MARCKSL1 MARCKS like 1 in Macaca fascicularis

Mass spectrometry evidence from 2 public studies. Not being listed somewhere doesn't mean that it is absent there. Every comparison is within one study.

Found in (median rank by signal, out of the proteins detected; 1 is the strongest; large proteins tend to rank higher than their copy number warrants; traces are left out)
cerebral cortex: no. 1900 of 5300 (1 study)
spinal cord: no. 2100 of 5200 (1 study)

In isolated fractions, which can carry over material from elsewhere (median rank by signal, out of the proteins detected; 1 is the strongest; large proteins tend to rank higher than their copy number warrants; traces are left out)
cerebral cortex, synaptosomes: no. 670 of 7900 (1 study)